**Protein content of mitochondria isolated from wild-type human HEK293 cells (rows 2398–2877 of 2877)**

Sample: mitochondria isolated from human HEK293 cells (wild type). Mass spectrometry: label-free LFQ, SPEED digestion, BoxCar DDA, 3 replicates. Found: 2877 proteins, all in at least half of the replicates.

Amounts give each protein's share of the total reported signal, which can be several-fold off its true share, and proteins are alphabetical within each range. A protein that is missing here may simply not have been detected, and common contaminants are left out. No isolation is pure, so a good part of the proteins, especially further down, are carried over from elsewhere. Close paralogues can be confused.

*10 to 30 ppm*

| Gene name | Name |
| --- | --- |
| ABHD16A | Phosphatidylserine lipase ABHD16A |
| ACOT7 | Cytosolic acyl coenzyme A thioester hydrolase |
| AIDA | Axin interactor, dorsalization-associated protein |
| ANP32A | Acidic leucine-rich nuclear phosphoprotein 32 family member A |
| APPL1 | DCC-interacting protein 13-alpha |
| ARHGAP17 | Rho GTPase-activating protein 17 |
| ARHGAP35 | Rho GTPase-activating protein 35 |
| ARHGEF1 | Rho guanine nucleotide exchange factor 1 |
| ARL15 | ADP-ribosylation factor-like protein 15 |
| ATAD2 | ATPase family AAA domain-containing protein 2 |
| AUH | Methylglutaconyl-CoA hydratase, mitochondrial |
| BPNT1 | 3'(2'),5'-bisphosphate nucleotidase 1 |
| CAMLG | Guided entry of tail-anchored proteins factor CAMLG |
| CC2D1A | Coiled-coil and C2 domain-containing protein 1A |
| CCNB1 | G2/mitotic-specific cyclin-B1 |
| CD55 | Complement decay-accelerating factor |
| CDCA3 | Cell division cycle-associated protein 3 |
| CDIPT | CDP-diacylglycerol--inositol 3-phosphatidyltransferase |
| CDK16 | Cyclin-dependent kinase 16 |
| CEP131 | Centrosomal protein of 131 kDa |
| CEP170 | Centrosomal protein of 170 kDa |
| CHD1L | Chromodomain-helicase-DNA-binding protein 1-like |
| CIT | Citron Rho-interacting kinase |
| CKAP2 | Cytoskeleton-associated protein 2 |
| CLYBL | Citramalyl-CoA lyase, mitochondrial |
| CNOT3 | CCR4-NOT transcription complex subunit 3 |
| COA5 | Cytochrome c oxidase assembly factor 5 |
| COMMD8 | COMM domain-containing protein 8 |
| COMMD9 | COMM domain-containing protein 9 |
| COPS2 | COP9 signalosome complex subunit 2 |
| CSNK1A1/CSNK1A1L | Casein kinase I isoform alpha |
| CTSZ | Cathepsin Z |
| CYFIP2 | Cytoplasmic FMR1-interacting protein 2 |
| DERL1 | Derlin-1 |
| DHX36 | ATP-dependent DNA/RNA helicase DHX36 |
| DIPK2A | Divergent protein kinase domain 2A |
| DMAC2 | Distal membrane-arm assembly complex protein 2 |
| DNAAF10 | Dynein axonemal assembly factor 10 |
| DNLZ | DNL-type zinc finger protein |
| DRG2 | Developmentally-regulated GTP-binding protein 2 |
| ECD | Protein ecdysoneless homolog |
| EEPD1 | Endonuclease/exonuclease/phosphatase family domain-containing protein 1 |
| EI24 | Etoposide-induced protein 2.4 homolog |
| EIF2A | Eukaryotic translation initiation factor 2A |
| EIF4B | Eukaryotic translation initiation factor 4B |
| EIF4E | Eukaryotic translation initiation factor 4E |
| EIF4G3 | Eukaryotic translation initiation factor 4 gamma 3 |
| ELOB | Elongin-B |
| EMB | Embigin |
| EML4 | Echinoderm microtubule-associated protein-like 4 |
| EPS8 | Epidermal growth factor receptor kinase substrate 8 |
| FAS | Tumor necrosis factor receptor superfamily member 6 |
| FCHO2 | F-BAR domain only protein 2 |
| FLVCR1 | Choline/ethanolamine transporter FLVCR1 |
| FMNL3 | Formin-like protein 3 |
| FOXK1 | Forkhead box protein K1 |
| FSD1 | Fibronectin type III and SPRY domain-containing protein 1 |
| GALNT1 | Polypeptide N-acetylgalactosaminyltransferase 1 |
| GEMIN4 | Gem-associated protein 4 |
| GET4 | Golgi to ER traffic protein 4 homolog |
| GFPT1 | Glutamine--fructose-6-phosphate aminotransferase [isomerizing] 1 |
| GLE1 | mRNA export factor GLE1 |
| GMPS | GMP synthase [glutamine-hydrolyzing] |
| GNPDA1 | Glucosamine-6-phosphate deaminase 1 |
| GORASP2 | Golgi reassembly-stacking protein 2 |
| GPC3 | Glypican-3 |
| GPD1L | Glycerol-3-phosphate dehydrogenase 1-like protein |
| GRPEL2 | GrpE protein homolog 2, mitochondrial |
| GTPBP1 | GTP-binding protein 1 |
| HDAC2 | Histone deacetylase 2 |
| HMGN2/HMGN3 | Non-histone chromosomal protein HMG-17 |
| HNRNPF | Heterogeneous nuclear ribonucleoprotein F |
| HRAS | GTPase HRas |
| HSPA4L | Heat shock 70 kDa protein 4L |
| IDH1 | Isocitrate dehydrogenase [NADP] cytoplasmic |
| INSR | Insulin receptor |
| ITGA8 | Integrin alpha-8 |
| ITM2C | Integral membrane protein 2C |
| ITSN2 | Intersectin-2 |
| JCAD | Junctional cadherin 5-associated protein |
| KDSR | 3-ketodihydrosphingosine reductase |
| KIAA1191 | Putative monooxygenase p33MONOX |
| KIF1A | Kinesin-like protein KIF1A |
| KIF4A | Chromosome-associated kinesin KIF4A |
| KLC4 | Kinesin light chain 4 |
| LACTB2 | Endoribonuclease LACTB2 |
| LAMA4 | Laminin subunit alpha-4 |
| LARP4 | La-related protein 4 |
| LIMS1/LIMS2 | LIM and senescent cell antigen-like-containing domain protein 1 |
| LMO7 | LIM domain only protein 7 |
| LPCAT2 | Lysophosphatidylcholine acyltransferase 2 |
| LRP1 | Prolow-density lipoprotein receptor-related protein 1 |
| LRRFIP2 | Leucine-rich repeat flightless-interacting protein 2 |
| LUC7L3 | Luc7-like protein 3 |
| MACROH2A2 | Core histone macro-H2A.2 |
| MAN1B1 | Endoplasmic reticulum mannosyl-oligosaccharide 1,2-alpha-mannosidase |
| MAP2K1 | Dual specificity mitogen-activated protein kinase kinase 1 |
| MKI67 | Proliferation marker protein Ki-67 |
| MRPL35 | Large ribosomal subunit protein bL35m |
| MRS2 | Magnesium transporter MRS2 homolog, mitochondrial |
| MRTO4 | mRNA turnover protein 4 homolog |
| MSH3 | DNA mismatch repair protein Msh3 |
| MTFR1 | Mitochondrial fission regulator 1 |
| MTMR1 | Phosphatidylinositol-3-phosphate phosphatase MTMR1 |
| MTO1 | 5-taurinomethyluridine-[tRNA] synthase subunit MTO1, mitochondrial |
| MTX3 | Metaxin-3 |
| MYO5A | Unconventional myosin-Va |
| NCEH1 | Neutral cholesterol ester hydrolase 1 |
| NDUFAF5 | Arginine-hydroxylase NDUFAF5, mitochondrial |
| NOSIP | Nitric oxide synthase-interacting protein |
| NSFL1C | NSFL1 cofactor p47 |
| NUP35 | Nucleoporin NUP35 |
| PCBD1 | Pterin-4-alpha-carbinolamine dehydratase |
| PDAP1 | 28 kDa heat- and acid-stable phosphoprotein |
| PDCD4 | Programmed cell death protein 4 |
| PFDN2 | Prefoldin subunit 2 |
| PHF6 | PHD finger protein 6 |
| PLCB4 | 1-phosphatidylinositol 4,5-bisphosphate phosphodiesterase beta-4 |
| PLEKHA5 | Pleckstrin homology domain-containing family A member 5 |
| PLEKHA7 | Pleckstrin homology domain-containing family A member 7 |
| PNPO | Pyridoxine-5'-phosphate oxidase |
| PPP3R1 | Calcineurin subunit B type 1 |
| PPP5C | Serine/threonine-protein phosphatase 5 |
| PPTC7 | Protein phosphatase PTC7 homolog |
| PRMT1 | Protein arginine N-methyltransferase 1 |
| PRNP | Major prion protein |
| PRPSAP2 | Phosphoribosyl pyrophosphate synthase-associated protein 2 |
| PSMD4 | 26S proteasome non-ATPase regulatory subunit 4 |
| PSME1 | Proteasome activator complex subunit 1 |
| PTTG1IP | Pituitary tumor-transforming gene 1 protein-interacting protein |
| PXMP2 | Peroxisomal membrane protein 2 |
| QPCTL | Glutaminyl-peptide cyclotransferase-like protein |
| RAB12 | Ras-related protein Rab-12 |
| RAB13 | Ras-related protein Rab-13 |
| RAB2B | Ras-related protein Rab-2B |
| RABL3 | Rab-like protein 3 |
| RAD21 | Double-strand-break repair protein rad21 homolog |
| RALY | RNA-binding protein Raly |
| RBM8A | RNA-binding protein 8A |
| RINT1 | RAD50-interacting protein 1 |
| RMDN2 | Regulator of microtubule dynamics protein 2 |
| RNF167 | E3 ubiquitin-protein ligase RNF167 |
| RNF2/RING1 | E3 ubiquitin-protein ligase RING2 |
| RSL1D1 | Ribosomal L1 domain-containing protein 1 |
| SAFB/SAFB2 | Scaffold attachment factor B1 |
| SARM1 | NAD(+) hydrolase SARM1 |
| SCIN | Scinderin |
| SDHAF1 | Succinate dehydrogenase assembly factor 1, mitochondrial |
| SF3A1 | Splicing factor 3A subunit 1 |
| SF3A3 | Splicing factor 3A subunit 3 |
| SFT2D3 | Vesicle transport protein SFT2C |
| SIL1 | Nucleotide exchange factor SIL1 |
| SKIC2 | Superkiller complex protein 2 |
| SLC19A1 | Reduced folate transporter |
| SLC25A15 | Mitochondrial ornithine transporter 1 |
| SLC25A20 | Mitochondrial carnitine/acylcarnitine carrier protein |
| SLC33A1 | Acetyl-coenzyme A transporter 1 |
| SLC35B2 | Adenosine 3'-phospho 5'-phosphosulfate transporter 1 |
| SLC35E1 | Solute carrier family 35 member E1 |
| SLC38A9 | Neutral amino acid transporter 9 |
| SMARCD2 | SWI/SNF-related matrix-associated actin-dependent regulator of chromatin subfamily D member 2 |
| SMPD4 | Sphingomyelin phosphodiesterase 4 |
| SNAP47 | Synaptosomal-associated protein 47 |
| SNRPA1 | U2 small nuclear ribonucleoprotein A' |
| SNX6 | Sorting nexin-6 |
| SORD | Sorbitol dehydrogenase |
| SPG7 | Mitochondrial inner membrane m-AAA protease component paraplegin |
| SRSF11 | Serine/arginine-rich splicing factor 11 |
| SRSF6 | Serine/arginine-rich splicing factor 6 |
| SRSF7 | Serine/arginine-rich splicing factor 7 |
| STX3 | Syntaxin-3 |
| STXBP4 | Syntaxin-binding protein 4 |
| SUMO1/SUMO1P1 | Small ubiquitin-related modifier 1 |
| SYNE1 | Nesprin-1 |
| TAPBP | Tapasin |
| THOC2 | THO complex subunit 2 |
| TIMM22 | Mitochondrial import inner membrane translocase subunit Tim22 |
| TMEM115 | Transmembrane protein 115 |
| TMEM131 | Transmembrane protein 131 |
| TMEM9 | Proton-transporting V-type ATPase complex assembly regulator TMEM9 |
| TOMM34 | Mitochondrial import receptor subunit TOM34 |
| TRMT61B | tRNA (adenine(58)-N(1))-methyltransferase, mitochondrial |
| TSPAN13 | Tetraspanin-13 |
| TWF1 | Twinfilin-1 |
| TWNK | Twinkle mtDNA helicase |
| UBE2K | Ubiquitin-conjugating enzyme E2 K |
| UBTD2 | Ubiquitin domain-containing protein 2 |
| UNC5B | Netrin receptor UNC5B |
| USP5 | Ubiquitin carboxyl-terminal hydrolase 5 |
| VANGL1 | Vang-like protein 1 |
| VPS28 | Vacuolar protein sorting-associated protein 28 homolog |
| VPS52 | Vacuolar protein sorting-associated protein 52 homolog |
| WDFY1 | WD repeat and FYVE domain-containing protein 1 |
| WLS | Protein wntless homolog |
| YTHDF1 | YTH domain-containing family protein 1 |
| ZDHHC5 | Palmitoyltransferase ZDHHC5 |
| ZNF326 | DBIRD complex subunit ZNF326 |

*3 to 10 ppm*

| Gene | Description |
| --- | --- |
| ACAD8 | Isobutyryl-CoA dehydrogenase, mitochondrial |
| ACIN1 | Apoptotic chromatin condensation inducer in the nucleus |
| ACOX3 | Peroxisomal acyl-coenzyme A oxidase 3 |
| ADAM15 | Disintegrin and metalloproteinase domain-containing protein 15 |
| ADAM9 | Disintegrin and metalloproteinase domain-containing protein 9 |
| ADRM1 | Proteasomal ubiquitin receptor ADRM1 |
| AGA | N(4)-(beta-N-acetylglucosaminyl)-L-asparaginase |
| AIF1L | Allograft inflammatory factor 1-like |
| ALG1 | Chitobiosyldiphosphodolichol beta-mannosyltransferase |
| ALG5 | Dolichyl-phosphate beta-glucosyltransferase |
| AMOT | Angiomotin |
| ANAPC7 | Anaphase-promoting complex subunit 7 |
| ANKH | Mineralization regulator ANKH |
| ANLN | Anillin |
| APOL2 | Apolipoprotein L2 |
| ARF5 | ADP-ribosylation factor 5 |
| ARL8A | ADP-ribosylation factor-like protein 8A |
| ARMCX3 | Armadillo repeat-containing X-linked protein 3 |
| ATP2C1 | Calcium-transporting ATPase type 2C member 1 |
| ATP5MF | ATP synthase F(0) complex subunit f, mitochondrial |
| ATXN2 | Ataxin-2 |
| BARGIN/SH3BP1 | Bargin |
| BCAM | Basal cell adhesion molecule |
| BCAS2 | Pre-mRNA-splicing factor SPF27 |
| BLOC1S2 | Biogenesis of lysosome-related organelles complex 1 subunit 2 |
| BORCS5 | BLOC-1-related complex subunit 5 |
| C15orf40 | UPF0235 protein C15orf40 |
| C19orf25 | UPF0449 protein C19orf25 |
| CADM4 | Cell adhesion molecule 4 |
| CARD19 | Caspase recruitment domain-containing protein 19 |
| CAST | Calpastatin |
| CBX5 | Chromobox protein homolog 5 |
| CC2D1B | Coiled-coil and C2 domain-containing protein 1B |
| CCDC90B | Coiled-coil domain-containing protein 90B, mitochondrial |
| CCM2 | Cerebral cavernous malformations 2 protein |
| CD99 | CD99 antigen |
| CD99L2 | CD99 antigen-like protein 2 |
| CDC42BPB | Serine/threonine-protein kinase MRCK beta |
| CDC42EP1 | Cdc42 effector protein 1 |
| CHMP1A | Charged multivesicular body protein 1a |
| CHMP2A | Charged multivesicular body protein 2a |
| CHMP5 | Charged multivesicular body protein 5 |
| CISD3 | CDGSH iron-sulfur domain-containing protein 3, mitochondrial |
| CKS2 | Cyclin-dependent kinases regulatory subunit 2 |
| CLIP1 | CAP-Gly domain-containing linker protein 1 |
| CLN5 | Ceroid-lipofuscinosis neuronal protein 5 |
| CLUH | Clustered mitochondria protein homolog |
| CNNM2 | Metal transporter CNNM2 |
| CNOT9 | CCR4-NOT transcription complex subunit 9 |
| COL4A1/COL4A5 | Collagen alpha-1(IV) chain |
| COL6A1 | Collagen alpha-1(VI) chain |
| COPS4 | COP9 signalosome complex subunit 4 |
| COTL1 | Coactosin-like protein |
| CTCF | Transcriptional repressor CTCF |
| CYP20A1 | Cytochrome P450 20A1 |
| CYRIB | CYFIP-related Rac1 interactor B |
| DCAF7 | DDB1- and CUL4-associated factor 7 |
| DCTPP1 | dCTP pyrophosphatase 1 |
| DDAH2 | Putative hydrolase DDAH2 |
| DHCR24 | Delta(24)-sterol reductase |
| DHFR | Dihydrofolate reductase |
| DNAJB12 | DnaJ homolog subfamily B member 12 |
| DNAJC30 | DnaJ homolog subfamily C member 30, mitochondrial |
| DVL2 | Segment polarity protein dishevelled homolog DVL-2 |
| EDEM3 | ER degradation-enhancing alpha-mannosidase-like protein 3 |
| EFCAB14 | EF-hand calcium-binding domain-containing protein 14 |
| EFNB2 | Ephrin-B2 |
| EFR3A | Protein EFR3 homolog A |
| EIF3J | Eukaryotic translation initiation factor 3 subunit J |
| ELMO2 | Engulfment and cell motility protein 2 |
| ELOC | Elongin-C |
| EMSY | BRCA2-interacting transcriptional repressor EMSY |
| EPHB4 | Ephrin type-B receptor 4 |
| ERBB2 | Receptor tyrosine-protein kinase erbB-2 |
| ESD | S-formylglutathione hydrolase |
| EXOC6 | Exocyst complex component 6 |
| FAM120A | Constitutive coactivator of PPAR-gamma-like protein 1 |
| FAM210A | Protein FAM210A |
| FAM234A | Protein FAM234A |
| FAM241A | Uncharacterized protein FAM241A |
| FTSJ1 | tRNA (cytidine(32)/guanosine(34)-2'-O)-methyltransferase |
| FYCO1 | FYVE and coiled-coil domain-containing protein 1 |
| GABARAPL2 | Gamma-aminobutyric acid receptor-associated protein-like 2 |
| GARRE1 | Granule associated Rac and RHOG effector protein 1 |
| GDI1 | Rab GDP dissociation inhibitor alpha |
| GGT7 | Glutathione hydrolase 7 |
| GHDC | GH3 domain-containing protein |
| GLIPR2 | Golgi-associated plant pathogenesis-related protein 1 |
| GNG2 | Guanine nucleotide-binding protein G(I)/G(S)/G(O) subunit gamma-2 |
| GOLGA7 | Golgin subfamily A member 7 |
| GPHN | Gephyrin |
| GPR107 | Protein GPR107 |
| GRAMD4 | GRAM domain-containing protein 4 |
| GRWD1 | Glutamate-rich WD repeat-containing protein 1 |
| H1-0 | Histone H1.0 |
| HEATR1 | HEAT repeat-containing protein 1 |
| HMOX1 | Heme oxygenase 1 |
| HOMER1 | Homer protein homolog 1 |
| HSPE1-MOB4 | 10 kDa heat shock protein, mitochondrial |
| IAH1 | Isoamyl acetate-hydrolyzing esterase 1 homolog |
| IFIT5 | Interferon-induced protein with tetratricopeptide repeats 5 |
| INPP5K | Inositol polyphosphate 5-phosphatase K |
| IRGQ | Immunity-related GTPase family Q protein |
| ISCA1 | Iron-sulfur cluster assembly 1 homolog, mitochondrial |
| IST1 | IST1 homolog |
| ITGB5 | Integrin beta-5 |
| JAM3 | Junctional adhesion molecule C |
| JPH1 | Junctophilin-1 |
| KCTD12 | BTB/POZ domain-containing protein KCTD12 |
| KIFBP | KIF-binding protein |
| KIRREL1 | Kin of IRRE-like protein 1 |
| LETMD1 | LETM1 domain-containing protein 1 |
| LGALS3 | Galectin-3 |
| LIMD2 | LIM domain-containing protein 2 |
| LSM12 | Protein LSM12 |
| LSM2 | U6 snRNA-associated Sm-like protein LSm2 |
| LUZP1 | Leucine zipper protein 1 |
| LYRM2 | LYR motif-containing protein 2 |
| LZTS2 | Leucine zipper putative tumor suppressor 2 |
| MAGED2 | Melanoma-associated antigen D2 |
| MAT2A | S-adenosylmethionine synthase isoform type-2 |
| MBOAT7 | Membrane-bound acylglycerophosphatidylinositol O-acyltransferase MBOAT7 |
| MCM5 | DNA replication licensing factor MCM5 |
| MCUR1 | Mitochondrial calcium uniporter regulator 1 |
| METAP2 | Methionine aminopeptidase 2 |
| MID1 | E3 ubiquitin-protein ligase Midline-1 |
| MPV17L2 | Mpv17-like protein 2 |
| MTNAP1 | Mitochondrial nucleoid-associated protein 1 |
| MTPN | Myotrophin |
| MTREX | Exosome RNA helicase MTR4 |
| MYCBP | c-Myc-binding protein |
| MYL6B | Myosin light chain 6B |
| NAA15 | N-alpha-acetyltransferase 15, NatA auxiliary subunit |
| NHSL3 | NHS-like protein 3 |
| NIT2 | Omega-amidase NIT2 |
| NME3 | Nucleoside diphosphate kinase 3 |
| NME6 | Nucleoside diphosphate kinase 6 |
| NT5C | 5'(3')-deoxyribonucleotidase, cytosolic type |
| NUMB | Protein numb homolog |
| OBSCN | Obscurin |
| OCC1 | Overexpressed in colon carcinoma 1 protein |
| OCRL | Inositol polyphosphate 5-phosphatase OCRL |
| ORMDL1/ORMDL2 | ORM1-like protein 1 |
| OSBPL11 | Oxysterol-binding protein-related protein 11 |
| OXSM | 3-oxoacyl-[acyl-carrier-protein] synthase, mitochondrial |
| PAG1 | Phosphoprotein associated with glycosphingolipid-enriched microdomains 1 |
| PAIP1 | Polyadenylate-binding protein-interacting protein 1 |
| PALLD | Palladin |
| PALM | Paralemmin-1 |
| PBRM1 | Protein polybromo-1 |
| PBXIP1 | Pre-B-cell leukemia transcription factor-interacting protein 1 |
| PECR | Peroxisomal trans-2-enoyl-CoA reductase |
| PELO | Protein pelota homolog |
| PET117 | Protein PET117 homolog, mitochondrial |
| PEX1 | Peroxisomal ATPase PEX1 |
| PGLS | 6-phosphogluconolactonase |
| PGM3 | Phosphoacetylglucosamine mutase |
| PIK3C2A | Phosphatidylinositol 4-phosphate 3-kinase C2 domain-containing subunit alpha |
| PNPLA8 | Calcium-independent phospholipase A2-gamma |
| POLR1C | DNA-directed RNA polymerases I and III subunit RPAC1 |
| POLR2C | DNA-directed RNA polymerase II subunit RPB3 |
| PPAT | Amidophosphoribosyltransferase |
| PPP1R9B | Neurabin-2 |
| PRRC2A | Protein PRRC2A |
| PSMB3 | Proteasome subunit beta type-3 |
| PSMB5 | Proteasome subunit beta type-5 |
| PSMB6 | Proteasome subunit beta type-6 |
| PSMD14 | 26S proteasome non-ATPase regulatory subunit 14 |
| PSPC1 | Paraspeckle component 1 |
| PTPRA | Receptor-type tyrosine-protein phosphatase alpha |
| PUF60 | Poly(U)-binding-splicing factor PUF60 |
| PURA | Transcriptional activator protein Pur-alpha |
| PYM1 | Partner of Y14 and mago |
| RAB22A | Ras-related protein Rab-22A |
| RFC1 | Replication factor C subunit 1 |
| RFC2 | Replication factor C subunit 2 |
| RNPS1 | RNA-binding protein with serine-rich domain 1 |
| RPRD1A | Regulation of nuclear pre-mRNA domain-containing protein 1A |
| RRS1 | Ribosome biogenesis regulatory protein homolog |
| SAR1B | Small COPII coat GTPase SAR1B |
| SARNP | SAP domain-containing ribonucleoprotein |
| SDHAF3 | Succinate dehydrogenase assembly factor 3, mitochondrial |
| SDHD | Succinate dehydrogenase [ubiquinone] cytochrome b small subunit, mitochondrial |
| SDK1 | Protein sidekick-1 |
| SEC16A | Protein transport protein Sec16A |
| SEPTIN3 | Neuronal-specific septin-3 |
| SERINC1 | Serine incorporator 1 |
| SF1 | Splicing factor 1 |
| SF3A2 | Splicing factor 3A subunit 2 |
| SF3B2 | Splicing factor 3B subunit 2 |
| SGTA | Small glutamine-rich tetratricopeptide repeat-containing protein alpha |
| SHC1/SHC2 | SHC-transforming protein 1 |
| SHMT1 | Serine hydroxymethyltransferase, cytosolic |
| SLC12A7 | Solute carrier family 12 member 7 |
| SLC16A10 | Monocarboxylate transporter 10 |
| SLC18B1 | MFS-type transporter SLC18B1 |
| SLC20A1 | Sodium-dependent phosphate transporter 1 |
| SLC25A36/SLC25A33 | Solute carrier family 25 member 36 |
| SLC25A40 | Mitochondrial glutathione transporter SLC25A40 |
| SLC30A5 | Proton-coupled zinc antiporter SLC30A5 |
| SLC35F2 | Solute carrier family 35 member F2 |
| SLC44A1 | Choline transporter-like protein 1 |
| SLC4A2 | Anion exchange protein 2 |
| SLC5A3 | Sodium/myo-inositol cotransporter |
| SLC9A6 | Sodium/hydrogen exchanger 6 |
| SMARCC2 | SWI/SNF complex subunit SMARCC2 |
| SNX12 | Sorting nexin-12 |
| SORT1 | Sortilin |
| SQOR | Sulfide:quinone oxidoreductase, mitochondrial |
| SQSTM1 | Sequestosome-1 |
| SRC | Proto-oncogene tyrosine-protein kinase Src |
| SRP19 | Signal recognition particle 19 kDa protein |
| SRSF2 | Serine/arginine-rich splicing factor 2 |
| STING1 | Stimulator of interferon genes protein |
| STX2 | Syntaxin-2 |
| SUSD5 | Sushi domain-containing protein 5 |
| SVIL | Supervillin |
| SYNE2 | Nesprin-2 |
| SYNGR2 | Synaptogyrin-2 |
| TENM3 | Teneurin-3 |
| TEX264 | Testis-expressed protein 264 |
| THRAP3 | Thyroid hormone receptor-associated protein 3 |
| TMA7/TMA7B | Translation machinery-associated protein 7 |
| TMEM259 | Membralin |
| TMEM41A | Transmembrane protein 41A |
| TMEM63B | Mechanosensitive cation channel TMEM63B |
| TMLHE | Trimethyllysine dioxygenase, mitochondrial |
| TMOD2 | Tropomodulin-2 |
| TOM1 | Target of Myb1 membrane trafficking protein |
| TOM1L2 | TOM1-like protein 2 |
| TRIP12 | E3 ubiquitin-protein ligase TRIP12 |
| TRUB2 | Pseudouridylate synthase TRUB2, mitochondrial |
| TXNDC17 | Thioredoxin domain-containing protein 17 |
| TYW1 | S-adenosyl-L-methionine-dependent tRNA 4-demethylwyosine synthase TYW1 |
| UBA6 | Ubiquitin-like modifier-activating enzyme 6 |
| UBE2S | Ubiquitin-conjugating enzyme E2 S |
| UBR4 | E3 ubiquitin-protein ligase UBR4 |
| UBXN1 | UBX domain-containing protein 1 |
| UQCC4 | Ubiquinol-cytochrome c reductase complex assembly factor 4 |
| UQCC6 | Ubiquinol-cytochrome c reductase complex assembly factor 6 |
| USP33 | Ubiquitin carboxyl-terminal hydrolase 33 |
| USP34 | Ubiquitin carboxyl-terminal hydrolase 34 |
| USP7 | Ubiquitin carboxyl-terminal hydrolase 7 |
| UTP14A/UTP14C | U3 small nucleolar RNA-associated protein 14 homolog A |
| VPS37B | Vacuolar protein sorting-associated protein 37B |
| VPS53 | Vacuolar protein sorting-associated protein 53 homolog |
| WASF1 | Actin-binding protein WASF1 |
| WFS1 | Wolframin |
| ZC3H7B | Zinc finger CCCH domain-containing protein 7B |
| ZCCHC3 | Zinc finger CCHC domain-containing protein 3 |
| ZDHHC20 | Palmitoyltransferase ZDHHC20 |
| ZNF207 | BUB3-interacting and GLEBS motif-containing protein ZNF207 |

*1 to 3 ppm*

| Symbol | Protein |
| --- | --- |
| ARFGAP1 | ADP-ribosylation factor GTPase-activating protein 1 |
| BCAP29 | B-cell receptor-associated protein 29 |
| BICD2 | Protein bicaudal D homolog 2 |
| BUD31 | Protein BUD31 homolog |
| CHSY1 | Chondroitin sulfate synthase 1 |
| DIPK1B | Divergent protein kinase domain 1B |
| DTD1 | D-aminoacyl-tRNA deacylase 1 |
| EIF2B2 | Translation initiation factor eIF2B subunit beta |
| GAB1 | GRB2-associated-binding protein 1 |
| HMGN1 | Non-histone chromosomal protein HMG-14 |
| LIPT2 | Octanoyl-[acyl-carrier-protein]:protein N-octanoyltransferase LIPT2, mitochondrial |
| MAOA | Amine oxidase [flavin-containing] A |
| NUFIP2 | FMR1-interacting protein NUFIP2 |
| PEX16 | Peroxisomal membrane protein PEX16 |
| PEX19 | Peroxisomal biogenesis factor 19 |
| PRIM2 | DNA primase large subunit |
| SLC27A3 | Long-chain fatty acid transport protein 3 |
| SMARCB1 | SWI/SNF-related matrix-associated actin-dependent regulator of chromatin subfamily B member 1 |
| SNX19 | Sorting nexin-19 |
| SRSF9 | Serine/arginine-rich splicing factor 9 |
| SYVN1 | E3 ubiquitin-protein ligase synoviolin |
| TBC1D10A | TBC1 domain family member 10A |
| TBC1D5 | TBC1 domain family member 5 |
| TELO2 | Telomere length regulation protein TEL2 homolog |
| TMEM209 | Transmembrane protein 209 |
| TMUB1 | Transmembrane and ubiquitin-like domain-containing protein 1 |
| TTC1 | Tetratricopeptide repeat protein 1 |
| VMA12 | Vacuolar ATPase assembly protein VMA12 |
| WASHC2A/WASHC2C | WASH complex subunit 2A |
| WDR11 | WD repeat-containing protein 11 |

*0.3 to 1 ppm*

| Gene | Description |
| --- | --- |
| CPT1A | Carnitine O-palmitoyltransferase 1, liver isoform |